# Ahcy Adenosylhomocysteinase, Drosophila melanogaster [Q27580]

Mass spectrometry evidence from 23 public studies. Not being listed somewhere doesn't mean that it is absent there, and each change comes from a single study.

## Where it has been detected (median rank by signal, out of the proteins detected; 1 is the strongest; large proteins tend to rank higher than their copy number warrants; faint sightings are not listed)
* preblastoderm embryo extract | no. 65 of 2500 (1 study)
* embryo | no. 100 of 1600 (1 study)
* prepupa | no. 250 of 6900 (1 study)
* larva | no. 350 of 5100 (2 studies, 330 to 370)
* S2 cells | no. 190 of 1400 (1 study)
* S2 cells (Drosophila melanogaster with Cricket paralysis virus) | no. 200 of 1400 (1 study)
* S2R+ cells | no. 430 of 4200 (1 study)
* head | no. 550 of 4600 (4 studies, 260 to 970)
* whole body | no. 680 of 3100 (3 studies, 300 to 820)
* midgut | no. 550 of 1900 (2 studies, 440 to 660)
* testis | no. 1100 of 5700 (1 study)
* flight muscle | no. 770 of 2200 (1 study)
* trachea | no. 440 of 700 (1 study)
* male accessory gland | no. 1000 of 1600 (1 study)

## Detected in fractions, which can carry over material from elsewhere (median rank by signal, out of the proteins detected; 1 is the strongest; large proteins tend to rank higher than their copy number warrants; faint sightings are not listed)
* L2-4 cells, cytoplasm | no. 310 of 3300 (1 study)
* L2-4 cells, membranes | no. 510 of 3900 (1 study)
* brain, mitochondria | no. 410 of 2000 (1 study)
* L2-4 cells, soluble nuclear extract | no. 720 of 3800 (1 study)
* L2-4 cells, chromatin | no. 710 of 3400 (1 study)

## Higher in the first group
* P. entomophila infection (16 h) vs uninfected [dissected guts of adult female Drosophila melanogaster]: 1.6x (n=5)

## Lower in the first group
* POLγ exonuclease-deficient mtDNA mutator vs tamas wild-type control [fat body of third instar Drosophila melanogaster larvae]: 1.6x (n=4)
* POLγ exonuclease-deficient mtDNA mutator vs tamas wild-type control [whole third instar Drosophila melanogaster larvae]: 1.5x (n=4)

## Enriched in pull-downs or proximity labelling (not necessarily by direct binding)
* cytosolic V5-TurboID vs lacZ without TurboID [NeutrAvidin pull-downs of biotinylated proteins from fat body of Drosophila melanogaster larvae 6 h after wing imaginal disc ablation]: 13x (n=3)
* cytosolic V5-TurboID vs lacZ without TurboID [NeutrAvidin pull-downs of biotinylated proteins from fat body of Drosophila melanogaster larvae 0 h after wing imaginal disc ablation]: 16x (n=3)
* cytosolic V5-TurboID vs lacZ without TurboID [NeutrAvidin pull-downs of biotinylated proteins from fat body of non-ablated Drosophila melanogaster larvae, sampled at the 0 h time point]: quantified only in cytosolic V5-TurboID (n=3)
* Golgi Mgat2-TurboID vs lacZ without TurboID [NeutrAvidin pull-downs of biotinylated proteins from fat body of non-ablated Drosophila melanogaster larvae, sampled at the 6 h time point]: quantified only in Golgi Mgat2-TurboID (n=3)

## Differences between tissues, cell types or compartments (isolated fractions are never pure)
* jump muscle vs flight muscle [Drosophila melanogaster]: 2x higher (n=2)